## NOLC1, Nucleolar and coiled-body phosphoprotein 1, Chlorocebus sabaeus [A0A0D9QZI5]

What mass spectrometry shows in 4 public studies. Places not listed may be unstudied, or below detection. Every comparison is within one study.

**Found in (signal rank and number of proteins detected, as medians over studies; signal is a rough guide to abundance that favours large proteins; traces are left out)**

- COS-7 cells — no. 1000 of 7900 (1 study)
- Vero E6 cells (Chlorocebus sabaeus with Severe acute respiratory syndrome coronavirus 2) — no. 970 of 4400 (3 studies, 100 to 2800)
- Vero E6 cells — no. 1600 of 5100 (2 studies, 290 to 2900)